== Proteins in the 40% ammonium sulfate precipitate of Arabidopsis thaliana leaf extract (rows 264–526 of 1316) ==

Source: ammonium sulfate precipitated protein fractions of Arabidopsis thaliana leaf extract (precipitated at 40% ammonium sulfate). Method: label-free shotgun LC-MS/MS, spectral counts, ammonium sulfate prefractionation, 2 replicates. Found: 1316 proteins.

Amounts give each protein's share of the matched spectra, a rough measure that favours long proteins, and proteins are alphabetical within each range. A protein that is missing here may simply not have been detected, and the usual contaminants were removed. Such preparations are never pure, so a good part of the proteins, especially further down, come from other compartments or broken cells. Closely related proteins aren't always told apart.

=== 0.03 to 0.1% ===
symbol	protein_id	protein_name	known_location
AAE3	Q9SMT7	Oxalate--CoA ligase	cytoplasm
AAE7	Q8VZF1	Acetate/butyrate--CoA ligase AAE7, peroxisomal	peroxisome
ACCT2	Q8S4Y1	Acetyl-CoA acetyltransferase 2	cytoplasm and peroxisome
ACL	A0A1P8AXQ5	Acetone-cyanohydrin lyase	
ACO2	Q94A28	Aconitate hydratase 2, mitochondrial	mitochondrion
ACO3	Q9SIB9	Aconitate hydratase 3, mitochondrial	mitochondrion and cytoplasm
ACS	B9DGD6	Acetyl-coenzyme A synthetase, chloroplastic/glyoxysomal	plastid and chloroplast
ACX3	P0CZ23	Acyl-coenzyme A oxidase 3, peroxisomal	peroxisome
AER	Q39172	NADPH-dependent oxidoreductase 2-alkenal reductase	cytoplasm and nucleus
AILP1	Q94BR2	Aluminum induced protein with YGL and LRDR motifs	
ALATS	P36428	Alanine--tRNA ligase	mitochondrion and cytoplasm
AOR	Q9ZUC1	NADPH-dependent alkenal/one oxidoreductase, chloroplastic	plastid and chloroplast
APT1	P31166	Adenine phosphoribosyltransferase 1, chloroplastic	plastid and chloroplast
ARF2-B/ARF1/ARF2-A	P0DH91	ADP-ribosylation factor 2-B	Golgi
ASA1	P32068	Anthranilate synthase alpha subunit 1, chloroplastic	plastid and chloroplast
ASE2	Q9STG9	Amidophosphoribosyltransferase 2, chloroplastic	plastid and chloroplast
ASNAP2	Q9SPE6	Alpha-soluble NSF attachment protein 2	membrane
ASPG1	Q9LS40	Protein ASPARTIC PROTEASE IN GUARD CELL 1	endoplasmic reticulum
At1g03680	O48737	Thioredoxin M1, chloroplastic	plastid and chloroplast
At1g06690	Q94A68	Uncharacterized oxidoreductase At1g06690, chloroplastic	plastid and chloroplast
At1g09620	F4I116	Leucine--tRNA ligase, cytoplasmic	cytoplasm and cytosol
At1g09640	O04487	Probable elongation factor 1-gamma 1	
At1g12230	F4IC59	Aldolase superfamily protein	
At1g16080	Q9S9M7	Nuclear protein	
At1g18070	Q8L835	Eukaryotic peptide chain release factor GTP-binding subunit	
At1g21680	Q9XI10	DPP6 N-terminal domain-like protein	
At1g23190	O49299	Probable phosphoglucomutase, cytoplasmic 1	cytoplasm
At1g27090	Q9LFX8	Glycine-rich protein	
At1g29660	Q9C7N5	GDSL esterase/lipase At1g29660	secreted and extracellular space
At1g30230	P48006	Elongation factor 1-delta 1	
At1g54220	Q5M729	Dihydrolipoyllysine-residue acetyltransferase component 3 of pyruvate dehydrogenase complex, mitochondrial	mitochondrion
At1g57770	Q9FVR9	FAD/NAD(P)-binding oxidoreductase family protein	
At1g70820	Q9SSL0	phosphoglucomutase (alpha-D-glucose-1,6-bisphosphate-dependent)	
At1g75280	P52577	Isoflavone reductase homolog P3	cytoplasm
At2g10940	Q9SKI0	At2g10940/F15K19.1	
At2g17340	Q949P3	Damage-control phosphatase At2g17340	
At2g20420	O82662	Succinate--CoA ligase [ADP-forming] subunit beta, mitochondrial	mitochondrion
At2g21250	Q9SJV2	NAD(P)-linked oxidoreductase superfamily protein	
At2g27680	Q9ZUX0	At2g27680/F15K20.22	
At2g37660	O80934	Uncharacterized protein At2g37660, chloroplastic	plastid and chloroplast
At2g45990	O82790	AT2G45990 protein	
At3g11710	Q9ZPI1	Lysine--tRNA ligase, cytoplasmic	cytoplasm and cytosol
At3g12800	Q9LTV6	Peroxisomal 2,4-dienoyl-CoA reductase [(3E)-enoyl-CoA-producing]	peroxisome
At3g13860	Q93ZM7	Chaperonin CPN60-like 2, mitochondrial	mitochondrion
At3g54440	Q8RWQ2	beta-galactosidase	
At3g57050	P53780	Cystathionine beta-lyase, chloroplastic	plastid and chloroplast
At3g62120	Q9M1R2	Proline--tRNA ligase, cytoplasmic	cytoplasm and cytosol
At3g63540	P82658	Thylakoid lumenal 19 kDa protein, chloroplastic	plastid and chloroplast
At4g14160	F4JUM1	Protein transport protein SEC23	
At4g17830	Q9C5C4	Acetylornithine deacetylase	
At4g22670	Q93YR3	FAM10 family protein At4g22670	
At4g26910	Q8H107	Dihydrolipoyllysine-residue succinyltransferase component of 2-oxoglutarate dehydrogenase complex 2, mitochondrial	mitochondrion
At4g33500	Q93V88	Probable protein phosphatase 2C 62	
At4g33760	F4JJT9	Aspartate--tRNA ligase, chloroplastic/mitochondrial	plastid and chloroplast
At4g34450	Q0WW26	Coatomer subunit gamma	cytoplasm and Golgi
At4g35360	Q8W4Q1	At4g35360/F23E12_80	
At4g38225	F4JTL0	Glycerol kinase	
At5g06060	Q9LHT0	Tropinone reductase homolog At5g06060	
At5g13030	Q8H126	Selenoprotein O	
At5g39570	Q9FKA5	Uncharacterized protein At5g39570	
At5g47190	Q8RXX5	Large ribosomal subunit protein bL19cy	plastid and chloroplast
At5g48960	F4K3A9	HAD-superfamily hydrolase, subfamily IG, 5'-nucleotidase	
At5g53140	Q94AT1	Probable protein phosphatase 2C 76	
At5g55070	Q9FLQ4	Dihydrolipoyllysine-residue succinyltransferase component of 2-oxoglutarate dehydrogenase complex 1, mitochondrial	mitochondrion
ATPC1	Q01908	ATP synthase gamma chain 1, chloroplastic	plastid and chloroplast
BAM2	O65258	Beta-amylase 2, chloroplastic	plastid and chloroplast
BBC1	A8MQA1	60S ribosomal protein L13	
BCA4	Q94CE4	Beta carbonic anhydrase 4	cell membrane
BFRUCT4	Q39041	Acid beta-fructofuranosidase 4, vacuolar	vacuole and endoplasmic reticulum
BGLU18	Q9SE50	Beta-D-glucopyranosyl abscisate beta-glucosidase	endoplasmic reticulum
BSD2	Q9SN73	Protein BUNDLE SHEATH DEFECTIVE 2, chloroplastic	plastid and chloroplast
BXL1	Q9FGY1	Beta-D-xylosidase 1	secreted and extracellular space
BXL7	Q9SGZ5	Probable beta-D-xylosidase 7	secreted and extracellular space
CAC3	Q9LD43	Acetyl-coenzyme A carboxylase carboxyl transferase subunit alpha, chloroplastic	plastid and chloroplast
CAD9	P42734	Probable cinnamyl alcohol dehydrogenase 9	
CAO	O22265	Signal recognition particle 43 kDa protein, chloroplastic	plastid and chloroplast
CAT1	Q96528	Catalase-1	cytoplasm
CBSCBS2	Q9CAR3	SNF1-related protein kinase regulatory subunit gamma-1-like	
CCD4	O49675	Probable carotenoid cleavage dioxygenase 4, chloroplastic	plastid and chloroplast
CCT2	Q940P8	T-complex protein 1 subunit beta	cytoplasm
CCT7	Q9SF16	T-complex protein 1 subunit eta	cytoplasm
CCT8	Q94K05	T-complex protein 1 subunit theta	cytoplasm
CDSP32	Q9SGS4	Thioredoxin-like protein CDSP32, chloroplastic	plastid and chloroplast
CGS1	P55217	Cystathionine gamma-synthase 1, chloroplastic	plastid and chloroplast
CHLH	Q9FNB0	Magnesium-chelatase subunit ChlH, chloroplastic	plastid and chloroplast
CHLM	Q9SW18	Magnesium protoporphyrin IX methyltransferase, chloroplastic	plastid and chloroplast
CINV1	Q9LQF2	Alkaline/neutral invertase CINV1	cytoplasm and cytosol
CLPP5	Q9S834	ATP-dependent Clp protease proteolytic subunit 5, chloroplastic	plastid and chloroplast
CLPR1	Q9XJ35	ATP-dependent Clp protease proteolytic subunit-related protein 1, chloroplastic	plastid and chloroplast
CLPR2	Q9XJ36	ATP-dependent Clp protease proteolytic subunit-related protein 2, chloroplastic	plastid and chloroplast
CNX1	Q39054	Molybdopterin biosynthesis protein CNX1	
CPX1	Q9LR75	Coproporphyrinogen-III oxidase 1, chloroplastic	plastid and chloroplast
CRR41	Q9C685	Protein CHLORORESPIRATORY REDUCTION 41, chloroplastic	plastid and chloroplast
CRR9	Q8W1B3	At4g21445	
CSD2	O78310	Superoxide dismutase [Cu-Zn] 2, chloroplastic	plastid and chloroplast
CSP2	Q41188	Cold shock protein 2	cytoplasm and nucleus
CSP41B	Q9SA52	Chloroplast stem-loop binding protein of 41 kDa b, chloroplastic	plastid and chloroplast
CSY4	P20115	Citrate synthase 4, mitochondrial	mitochondrion
CYP74A	Q96242	Allene oxide synthase, chloroplastic	plastid and chloroplast
CYSC1	Q9S757	Bifunctional L-3-cyanoalanine synthase/cysteine synthase C1, mitochondrial	mitochondrion
DAAT	Q8L493	D-amino-acid transaminase, chloroplastic	plastid and chloroplast
DDI1	F4JC86	Ubiquitin family protein	
DEGP8	Q9LU10	Protease Do-like 8, chloroplastic	plastid and chloroplast
DHAR3	Q8LE52	Glutathione S-transferase DHAR3, chloroplastic	plastid and chloroplast
DPE1	Q9LV91	4-alpha-glucanotransferase DPE1, chloroplastic/amyloplastic	plastid and chloroplast
DXR	Q9XFS9	1-deoxy-D-xylulose 5-phosphate reductoisomerase, chloroplastic	plastid and chloroplast
ECH2	Q8VYI3	Enoyl-CoA hydratase 2, peroxisomal	peroxisome
EIF(ISO)4G1	Q93ZT6	Eukaryotic translation initiation factor isoform 4G-1	
EMB1241	Q94K56	GrpE protein homolog	
EMB3004	Q9SQT8	Bifunctional 3-dehydroquinate dehydratase/shikimate dehydrogenase, chloroplastic	plastid and chloroplast
F24G16.140	Q9M1Y7	Uncharacterized protein F24G16.140	
FAB2	O22832	Stearoyl-[acyl-carrier-protein] 9-desaturase 7, chloroplastic	plastid and chloroplast
FBA6	Q9SJQ9	Fructose-bisphosphate aldolase 6, cytosolic	cytoplasm and cytosol
FDH	A0A1P8B9L1	Formate dehydrogenase, mitochondrial	
FFC	P37107	Signal recognition particle subunit SRP54, chloroplastic	plastid and chloroplast
FQR1	Q9LSQ5	NAD(P)H dehydrogenase (quinone) FQR1	cell membrane
GAD2	Q42472	Glutamate decarboxylase 2	
GAPC2	Q9FX54	Glyceraldehyde-3-phosphate dehydrogenase GAPC2, cytosolic	cytoplasm and nucleus
GER2	Q9LMU0	Putative GDP-L-fucose synthase 2	
GGPPS1	P34802	Heterodimeric geranylgeranyl pyrophosphate synthase large subunit 1, chloroplastic	plastid and chloroplast
GGR	Q39108	Heterodimeric geranylgeranyl pyrophosphate synthase small subunit, chloroplastic	plastid and chloroplast
GLN1-1	Q56WN1	Glutamine synthetase cytosolic isozyme 1-1	cytoplasm
GLYK	Q944I4	D-glycerate 3-kinase, chloroplastic	plastid and chloroplast
GLYR2	A0A1P8AS42	Glyoxylate reductase 2	
GPX1	P52032	Phospholipid hydroperoxide glutathione peroxidase 1, chloroplastic	plastid and chloroplast
GRF10	P48347	14-3-3-like protein GF14 epsilon	nucleus and cytoplasm
GRF5	P42645	14-3-3-like protein GF14 upsilon	cytoplasm and nucleus
GRF8	F4KHY7	General regulatory factor 8	
GRF9	Q96299	14-3-3-like protein GF14 mu	nucleus and cytoplasm
GSH1	P46309	Glutamate--cysteine ligase, chloroplastic	plastid and chloroplast
GSTF8	Q96266	Glutathione S-transferase F8, chloroplastic	plastid and chloroplast
GSTL2	Q9M2W2	Glutathione S-transferase L2, chloroplastic	plastid and chloroplast
GSTU19	Q9ZRW8	Glutathione S-transferase U19	cytoplasm and cytosol
GSTU20	Q8L7C9	Glutathione S-transferase U20	nucleus and cytoplasm
GSTU5	P46421	Glutathione S-transferase U5	cytoplasm and cytosol
HACL	Q9LF46	2-hydroxyacyl-CoA lyase	
HCF101	Q6STH5	Fe-S cluster assembly factor HCF101, chloroplastic	plastid and chloroplast
HEMC	Q43316	Porphobilinogen deaminase, chloroplastic	plastid and chloroplast
HEME2	O22886	Uroporphyrinogen decarboxylase 2, chloroplastic	plastid and chloroplast
HISN1B	Q8GSJ1	ATP phosphoribosyltransferase 2, chloroplastic	plastid and chloroplast
HISN4	Q9SZ30	Imidazole glycerol phosphate synthase hisHF, chloroplastic	plastid and chloroplast
HOP1	Q9LNB6	Hsp70-Hsp90 organizing protein 1	cytoplasm and nucleus
HPR2	Q9CA90	Glyoxylate/hydroxypyruvate reductase A HPR2	cytoplasm
HSP70-10	Q9LDZ0	Heat shock 70 kDa protein 10, mitochondrial	mitochondrion
HSP70-9	Q8GUM2	Heat shock 70 kDa protein 9, mitochondrial	mitochondrion and cytoplasm
IDH5	Q945K7	Isocitrate dehydrogenase [NAD] catalytic subunit 5, mitochondrial	mitochondrion
IDH6	Q8LG77	Isocitrate dehydrogenase [NAD] catalytic subunit 6, mitochondrial	mitochondrion
IMDH2	P93832	3-isopropylmalate dehydrogenase 2, chloroplastic	plastid and chloroplast
IPS1/IPS3	P42801	Inositol-3-phosphate synthase isozyme 1	cytoplasm and cytosol
ISPH	Q94B35	4-hydroxy-3-methylbut-2-enyl diphosphate reductase, chloroplastic	plastid and chloroplast
KAS1	P52410	3-oxoacyl-[acyl-carrier-protein] synthase I, chloroplastic	plastid and chloroplast
KIN14A	Q9LX99	Kinesin-like protein KIN-14A	nucleus and cytoplasm
LEA26	O80576	At2g44060	
LFNR1	Q9FKW6	Ferredoxin--NADP reductase, leaf isozyme 1, chloroplastic	plastid and chloroplast
LTA3	Q0WQF7	Dihydrolipoyllysine-residue acetyltransferase component 1 of pyruvate dehydrogenase complex, mitochondrial	mitochondrion
MAM1	Q9FG67	Methylthioalkylmalate synthase 1, chloroplastic	plastid and chloroplast
MCD7.8	Q9FM97	Pyruvate kinase	
MDJ22.4	F4K9Y6	Phosphoglycerate/bisphosphoglycerate mutase family protein	
MIF21.11	Q9LUB2	indole-3-glycerol-phosphate synthase	
MPO12.160	F4KHD5	A-kinase anchor-like protein	
MQD19.19	Q9FG81	Aluminum induced protein with YGL and LRDR motifs	
MRF3	Q8W4Q4	MA3 DOMAIN-CONTAINING TRANSLATION REGULATORY FACTOR 3	nucleus and cytoplasm
MSJ1.9	Q8LDF2	2-nitropropane dioxygenase-like protein	
MSR4	P54150	Peptide methionine sulfoxide reductase A4, chloroplastic	plastid and chloroplast
MSRB2	Q9C5C8	Peptide methionine sulfoxide reductase B2, chloroplastic	plastid and chloroplast
MTHFR2	O80585	Methylenetetrahydrofolate reductase (NADH) 2	
NADP-ME2	Q9LYG3	NADP-dependent malic enzyme 2	cytoplasm
ndhH	P56753	NAD(P)H-quinone oxidoreductase subunit H, chloroplastic	plastid and chloroplast
NDHV	Q93Z84	At2g04039/At2g04039	
NDPK2	O64903	Nucleoside diphosphate kinase II, chloroplastic	plastid and chloroplast
NHO1	F4HS76	Actin-like ATPase superfamily protein	
NQR	Q9LK88	NADPH:quinone oxidoreductase	cell membrane
OASA1	P47998	Cysteine synthase 1	cytoplasm
OPR1	F4I403	12-oxophytodienoate reductase 1	
OVA6	Q9FYR6	Proline--tRNA ligase, chloroplastic/mitochondrial	plastid and chloroplast
PAB2	P42731	Polyadenylate-binding protein 2	cytoplasm and nucleus
PAP13	Q8S9M1	Probable plastid-lipid-associated protein 13, chloroplastic	plastid and chloroplast
PAP2	O49629	Probable plastid-lipid-associated protein 2, chloroplastic	plastid and chloroplast
PAP9	Q9M2P7	Probable plastid-lipid-associated protein 9, chloroplastic	plastid and chloroplast
PED1	Q56WD9	3-ketoacyl-CoA thiolase 2, peroxisomal	peroxisome and glyoxysome
petC	Q9ZR03	Cytochrome b6-f complex iron-sulfur subunit, chloroplastic	plastid and chloroplast
PFP-ALPHA1	Q9SYP2	Pyrophosphate--fructose 6-phosphate 1-phosphotransferase subunit alpha 1	cytoplasm
PGD2	Q9FWA3	6-phosphogluconate dehydrogenase, decarboxylating 2	cytoplasm and cytosol
PKP1	Q9LIK0	Plastidial pyruvate kinase 1, chloroplastic	plastid and chloroplast
PKP2	Q9FLW9	Plastidial pyruvate kinase 2	plastid and chloroplast
PMM	O80840	Phosphomannomutase	cytoplasm
POP2	Q94CE5	Gamma-aminobutyrate transaminase POP2, mitochondrial	mitochondrion
PORB	P21218	Protochlorophyllide reductase B, chloroplastic	plastid and chloroplast
PORC	O48741	Protochlorophyllide reductase C, chloroplastic	plastid and chloroplast
PPD6	Q9LXX5	PsbP domain-containing protein 6, chloroplastic	plastid and chloroplast
PPOX1	P55826	Protoporphyrinogen oxidase 1, chloroplastic	plastid and chloroplast
PRXIIE	Q949U7	Peroxiredoxin-2E, chloroplastic	plastid and chloroplast
psaD1	Q9S7H1	Photosystem I reaction center subunit II-1, chloroplastic	plastid and chloroplast
PSBP1	Q42029	Oxygen-evolving enhancer protein 2-1, chloroplastic	plastid and chloroplast
PSRP2	Q8VYM4	Small ribosomal subunit protein cS22	plastid and chloroplast
PYRD	Q8GWP5	Riboflavin biosynthesis protein PYRD, chloroplastic	plastid and chloroplast
RAD52-2	Q9FIJ4	DNA repair RAD52-like protein 2, chloroplastic	plastid and chloroplast
RAF1.2	Q9SR19	Rubisco accumulation factor 1.2, chloroplastic	plastid and chloroplast
RBG7	Q03250	Glycine-rich RNA-binding protein 7	cytoplasm and nucleus
REC2	F4JKH6	Protein REDUCED CHLOROPLAST COVERAGE 2	nucleus and cytoplasm
RGP2	Q9LFW1	UDP-arabinopyranose mutase 2	cytoplasm and cytosol
RH6	Q94BV4	DEAD-box ATP-dependent RNA helicase 6	cytoplasm and p-body
RPI3	Q9S726	Probable ribose-5-phosphate isomerase 3, chloroplastic	plastid and chloroplast
RPL1	Q9LY66	Large ribosomal subunit protein uL1c	plastid and chloroplast
RPL12B	Q9LFH5	Large ribosomal subunit protein uL11y	
RPL13	Q9SYL9	Large ribosomal subunit protein uL13c	plastid and chloroplast
rpl14	P56792	Large ribosomal subunit protein uL14c	plastid and chloroplast
RPL14A/RPL14B	Q9SIM4	Large ribosomal subunit protein eL14z	
RPL15	P25873	Large ribosomal subunit protein uL15c	plastid and chloroplast
RPL15A/RPL15B	O23515	Large ribosomal subunit protein eL15z	
RPL18C	Q940B0	Large ribosomal subunit protein eL18x	
rpl2-A	P56791	Large ribosomal subunit protein uL2cz/uL2cy	plastid and chloroplast
RPL21E	Q9FDZ9	Large ribosomal subunit protein eL21x/eL21w	
RPL23AB	A8MS83	Ribosomal protein L23AB	
RPL26A	P51414	Large ribosomal subunit protein uL24z	
RPL27AC/RPL27AB	P49637	Large ribosomal subunit protein uL15x	
RPL3A	Q9SKX4	Large ribosomal subunit protein uL3c	plastid and chloroplast
RPL4	O50061	Large ribosomal subunit protein uL4c	plastid and chloroplast
RPL6	O23049	Large ribosomal subunit protein uL6c	plastid and chloroplast
RPL7AA	P49692	Large ribosomal subunit protein eL8z	
RPL9	P25864	Large ribosomal subunit protein bL9c	plastid and chloroplast
RPL9B	P49209	Large ribosomal subunit protein uL6z/uL6y	
RPN10	P55034	26S proteasome non-ATPase regulatory subunit 4 homolog	
RPP0B	Q42112	Large ribosomal subunit protein uL10y	
RPP2A	P51407	Large ribosomal subunit protein P2z	
RPP2B	Q9SLF7	Large ribosomal subunit protein P2y	
RPS1	Q93VC7	Small ribosomal subunit protein bS1c	plastid and chloroplast
RPS12A	Q9S9P1	Small ribosomal subunit protein eS12z	
RPS13B	P59224	Small ribosomal subunit protein uS15y	
RPS24B/RPS24A	Q8LC83	Small ribosomal subunit protein eS24y	
RPS3AA	Q9CAV0	Small ribosomal subunit protein eS1z	cytoplasm
RPS3B	Q9M339	Small ribosomal subunit protein uS3y	
RPS5B	P51427	Small ribosomal subunit protein uS7y	
RPS8A	Q93VG5	Small ribosomal subunit protein eS8z	
RPS9B	Q9LXG1	Small ribosomal subunit protein uS4z	
SBP2	Q93WN0	Selenium-binding protein 2	
SDH	Q9FJ95	Sorbitol dehydrogenase	mitochondrion and cell membrane
SDR	Q9ZW19	Tropinone reductase homolog At2g29360	
SEC13A	Q9SRI1	Protein transport protein SEC13 homolog A	Golgi and endoplasmic reticulum
SEC23B	Q8H0S3	Protein transport protein SEC23 B	cytoplasmic vesicle and copii-coated vesicle membrane
SHM4	O23254	Serine hydroxymethyltransferase 4	cytoplasm
SQD1	O48917	UDP-sulfoquinovose synthase, chloroplastic	plastid and chloroplast
SRRP1	Q9LK47	AT3g23700/MYM9_3	
STIC2	O82230	Nucleoid-associated protein At2g24020, chloroplastic	plastid and chloroplast
SUFE1	Q84W65	SufE-like protein 1, chloroplastic/mitochondrial	plastid and chloroplast
SUR1	Q9SIV0	S-alkyl-thiohydroximate lyase SUR1	
SYNC1	Q9SW96	Asparagine--tRNA ligase, cytoplasmic 1	cytoplasm and cytosol
THFS	Q9SPK5	Formate--tetrahydrofolate ligase	
THI1	Q38814	Thiamine thiazole synthase, chloroplastic	plastid and chloroplast
TIC62	Q8H0U5	Protein TIC 62, chloroplastic	plastid and chloroplast
TRX3	Q42403	Thioredoxin H3	cytoplasm
TSB1	P14671	Tryptophan synthase beta chain 1, chloroplastic	plastid and chloroplast
TUBB4	P24636	Tubulin beta-4 chain	cytoplasm and cytoskeleton
TWN2	P93736	Valine--tRNA ligase, mitochondrial 1	mitochondrion and cytoplasm
UBP13	Q84WU2	Ubiquitin C-terminal hydrolase 13	
UVR8	Q9FN03	Ultraviolet-B receptor UVR8	nucleus and cytoplasm
VDE1	Q39249	Violaxanthin de-epoxidase, chloroplastic	plastid and chloroplast
VLN2	O81644	Villin-2	cytoplasm and cytoskeleton
VLN4	O65570	Villin-4	cytoplasm and cytoskeleton
VTE1	Q94FY7	Tocopherol cyclase, chloroplastic	plastid and chloroplast
XTH4	Q39099	Xyloglucan endotransglucosylase/hydrolase protein 4	secreted and cell wall
XTH7	Q8LER3	Probable xyloglucan endotransglucosylase/hydrolase protein 7	secreted and cell wall
YchF1	Q9SA73	Obg-like ATPase 1	cytoplasm and cytosol